Title: Schizosaccharomyces pombe arp42, SWI/SNF and RSC complexes subunit arp42

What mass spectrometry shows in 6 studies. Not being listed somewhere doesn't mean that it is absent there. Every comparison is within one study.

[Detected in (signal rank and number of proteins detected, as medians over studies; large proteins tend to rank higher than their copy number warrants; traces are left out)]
• cultured cells	#1600 of 2400 (3 studies, 1200 to 2300)

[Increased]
• phosphate-free medium for 8 h vs before starvation [Schizosaccharomyces pombe whole-cell lysates]: 1.3x
• phosphate-free medium for 12 h vs before starvation [Schizosaccharomyces pombe whole-cell lysates]: 1.3x
• phosphate-free medium for 24 h vs before starvation [Schizosaccharomyces pombe whole-cell lysates]: 1.4x
• phosphate starvation for 12 h vs phosphate-replete medium [culture medium of Schizosaccharomyces pombe cells grown in defined synthetic medium for 12 h]: 5.4x (n=3)

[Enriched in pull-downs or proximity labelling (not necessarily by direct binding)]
• Hap2-GFP pull-down vs untagged control [anti-GFP pull-downs from fission yeast cells]: quantified only in Hap2-GFP bait (n=3)
• Ino80-3HA pull-down vs untagged control [anti-HA pull-downs from fission yeast cells]: quantified only in Ino80-HA bait (n=3)